# SIN3 – Transcriptional regulatory protein SIN3 in Saccharomyces cerevisiae

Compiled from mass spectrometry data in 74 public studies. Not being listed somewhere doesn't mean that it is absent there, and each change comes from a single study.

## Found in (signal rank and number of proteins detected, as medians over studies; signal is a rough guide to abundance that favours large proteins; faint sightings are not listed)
  meiotic cells — no. 960 of 2600 (1 study)
  colonies — no. 1000 of 2500 (1 study)
  cultured cells — no. 1300 of 3300 (66 studies, middle half 1100 to 1600)

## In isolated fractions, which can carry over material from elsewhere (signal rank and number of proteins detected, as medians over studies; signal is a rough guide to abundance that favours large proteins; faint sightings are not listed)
  cultured cells, chromatin — no. 220 of 4300 (2 studies, 140 to 310)
  cultured cells, nucleus — no. 300 of 3400 (1 study)
  cultured cells, carbonate-washed membranes — no. 380 of 2900 (1 study)
  cultured cells, crude membranes — no. 480 of 3500 (1 study)
  cultured cells, insoluble fraction — no. 800 of 3300 (1 study)

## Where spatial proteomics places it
  nucleus — yeast cells

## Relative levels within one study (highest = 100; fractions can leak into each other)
  fractions of cultured cells: carbonate-washed membranes 100, whole 89, crude membranes 79, ER membranes, Rtn1 immunoisolation 52
  fractions of cultured cells: 30 kDa filter retentate 100, 50 kDa filter retentate 27, 100 kDa filter retentate 19
  fractions of cultured cells: 78,000 g pellet 100, 24,000 g pellet 91, 1,000 g pellet 80, 12,000 g pellet 74, down to cytosol 46

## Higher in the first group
  37 °C for 30 min then recovery at 25 °C vs 25 °C — soluble fraction of Saccharomyces cerevisiae cultures — 2.9× (n=3)
  42 °C for 30 min then recovery at 25 °C vs 25 °C — soluble fraction of Saccharomyces cerevisiae cultures — 2× (n=3)

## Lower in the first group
  Zeocin vs untreated, in wild-type cells — chromatin fraction of alpha-factor G1-arrested Saccharomyces cerevisiae cells — 1.5× (n=3)

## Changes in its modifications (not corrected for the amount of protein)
  S1091 phosphorylation (P22579): nitrogen starvation vs exponential growth, wild type — Saccharomyces cerevisiae wild-type cells grown in synthetic dextrose complete medium — 1.5× higher (n=6)
  S1483 phosphorylation (P22579): 8 days of starvation vs exponential growth, both untreated — Saccharomyces cerevisiae cells grown in SD medium — 3.6× lower (n=3)
  S1483 phosphorylation (P22579): starvation vs exponential growth — Saccharomyces cerevisiae BY4741 cells — 1.8× lower (n=2)
  S2 phosphorylation (P22579): nitrogen starvation vs exponential growth, wild type — Saccharomyces cerevisiae wild-type cells grown in synthetic dextrose complete medium — 2× lower (n=6)
  S316 phosphorylation (P22579): rim15 deletion vs wild type, both treated with rapamycin for 1 h — Saccharomyces cerevisiae cells grown in synthetic dextrose complete medium — 2.4× higher (n=3)
  S316 phosphorylation (P22579): rapamycin for 1 h vs untreated, in npr1 deletion cells — Saccharomyces cerevisiae cells grown in synthetic dextrose complete medium — 1.6× lower (n=3)
  S316 phosphorylation (P22579): PKA inhibitor vs untreated, in exponential growth — Saccharomyces cerevisiae cells grown in SD medium — 1.8× lower (n=3)
  S316 phosphorylation (P22579): 8 days of starvation vs exponential growth, both untreated — Saccharomyces cerevisiae cells grown in SD medium — quantified only in exponential untreated (n=3)
  S316 phosphorylation (P22579): heat shock vs exponential growth, both untreated — Saccharomyces cerevisiae cells grown in SD medium — 1.8× lower (n=3)
  S33 phosphorylation (P22579): starvation vs exponential growth — Saccharomyces cerevisiae BY4741 cells — 4.4× higher (n=2)
  S391 phosphorylation (P22579): nitrogen starvation vs exponential growth, wild type — Saccharomyces cerevisiae wild-type cells grown in synthetic dextrose complete medium — 2.2× lower (n=6)
  S954 phosphorylation (P22579): 8 days of starvation vs exponential growth, both untreated — Saccharomyces cerevisiae cells grown in SD medium — quantified only in day 8 untreated (n=3)
  T303 phosphorylation (P22579): nitrogen starvation vs exponential growth, wild type — Saccharomyces cerevisiae wild-type cells grown in synthetic dextrose complete medium — 3.6× higher (n=6)
  T304 phosphorylation (P22579): rapamycin for 1 h vs untreated, in npr1 deletion cells — Saccharomyces cerevisiae cells grown in synthetic dextrose complete medium — 2.5× higher (n=3)
  T304 phosphorylation (P22579): nitrogen starvation vs exponential growth, wild type — Saccharomyces cerevisiae wild-type cells grown in synthetic dextrose complete medium — 4× higher (n=6)